Adad1 (Adenosine deaminase domain-containing protein 1) in Mus musculus

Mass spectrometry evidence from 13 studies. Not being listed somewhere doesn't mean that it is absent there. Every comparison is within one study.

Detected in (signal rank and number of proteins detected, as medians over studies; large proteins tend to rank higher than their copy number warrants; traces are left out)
round spermatids [#660 of 6100 (2 studies, 610 to 700)]
testis [#1100 of 5200 (9 studies, middle half 1000 to 1700)]
spermatocytes [#3600 of 7000 (1 study)]
spermatogonia [#4400 of 7300 (1 study)]

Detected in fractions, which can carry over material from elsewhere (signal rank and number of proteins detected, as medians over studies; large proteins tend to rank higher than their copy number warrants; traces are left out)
pachytene/diplotene/diakinesis spermatocytes, chromatin [#250 of 2000 (1 study)]

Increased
sorted male germ cells from mouse testis; zygotene vs leptotene spermatocytes: 3.6-fold (n=3)

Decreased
testis of six-week-old male C57 mice; NHWD870 (4 mg/kg, 3 weeks) vs untreated: 1.4-fold (n=3)
testes of postnatal day 14 mice; Stra8-Cre Rnu11 (U11 snRNA) knockout vs control: 2-fold (n=3)